**Alpha-tocopherol transfer protein (Ttpa), Mus musculus**

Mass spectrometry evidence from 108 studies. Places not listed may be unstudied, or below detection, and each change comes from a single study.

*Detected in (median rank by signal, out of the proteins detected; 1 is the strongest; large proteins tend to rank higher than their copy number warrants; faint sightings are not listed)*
• quadriceps muscle; #180 of 4000 (1 study)
• liver; #660 of 4500 (95 studies, middle half 530 to 860)
• primary hepatocytes; #1000 of 4900 (2 studies, 600 to 1400)
• hepatocytes; #1400 of 5300 (4 studies, 830 to 2700)
• muscle; #2400 of 3500 (1 study)
• pancreas; #4000 of 7400 (2 studies, 3500 to 4400)
• large intestine; #4000 of 7300 (1 study)
• spinal cord stem cell cultures; #4100 of 7700 (1 study)
• kidney; #4400 of 6900 (2 studies, 3800 to 5000)
• subcutaneous adipose tissue; #5100 of 8700 (1 study)
• visceral adipose tissue; #5500 of 8700 (1 study)

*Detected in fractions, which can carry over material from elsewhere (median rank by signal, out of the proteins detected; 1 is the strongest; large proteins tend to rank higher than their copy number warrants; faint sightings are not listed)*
• liver, cytoplasm; #410 of 6600 (1 study)
• liver, extracellular matrix; #320 of 2800 (1 study)
• liver, membranes; #510 of 3500 (1 study)
• liver, nuclear extract; #980 of 6500 (1 study)

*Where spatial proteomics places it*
• cytoplasm; liver

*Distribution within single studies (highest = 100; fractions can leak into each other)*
• liver 100, kidney 14, brain 14
• liver 100, brain 11, kidney 10
• liver 100, large intestine 69, kidney 55, gonadal adipose tissue 11

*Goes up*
• 4 weeks vs 1 week of age, in liver of C57BL/6J mice: 2.3-fold (n=10)
• lanifibranor (30 mg/kg, 21 days) vs vehicle, in liver of female Lal-/- (lysosomal acid lipase-deficient) mice: 2.1-fold (n=4)
• C26 tumour-bearing cachexia vs PBS control, both vehicle-treated, in liver of adult male CD2F1 mice: 1.5-fold (n=4)
• high-fat diet vs low-fat diet, in liver of mice: 1.5-fold (n=5)
• Ndufs4 knockout vs non-targeting control, in allograft tumors of mouse melanoma cells grown in C57BL/6 mice: 1.4-fold (n=4)

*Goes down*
• germline Ucp1 knockout vs wild type, in brown adipose tissue of adult mice: 1.6-fold (n=8)
• liver-specific Uox knockout vs control, in kidney of mice with hepatocyte-specific Uox deletion and control mice: 1.6-fold (n=6)
• MYC-driven hepatocellular carcinoma (MYC on) vs normal liver (MYC off), in liver of LAP-tTA/tetO-MYC mice: 1.9-fold (n=9)
• hepatocyte Tsc1 knockout with RagA GTP vs wild type, in livers of adult female mice after 24 h fasting: 1.5-fold (n=4)
• liver-specific Lonp1 knockout vs wild type, in liver of mice: 1.6-fold (n=3)
• cerulein-induced acute pancreatitis vs sham, in pancreas of mice: 1.5-fold (n=6)

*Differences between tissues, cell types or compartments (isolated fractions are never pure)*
• kidney vs liver, ZT4, in Mus musculus nuclear extract: 28-fold lower (n=3)
• kidney vs liver, ZT7, in Mus musculus nuclear extract: 35-fold lower (n=3)
• kidney vs liver, ZT10, in Mus musculus nuclear extract: 69-fold lower (n=3)
• liver vs brain, in Mus musculus: 7.4-fold higher (n=2)
• liver vs brain, in Mus musculus: 9.3-fold higher (n=2)
• lung vs liver, in Mus musculus membranes: quantified only in Liver untreated (n=3)
• lung vs liver, ZT7, in Mus musculus nuclear extract: 2.8-fold lower (n=3)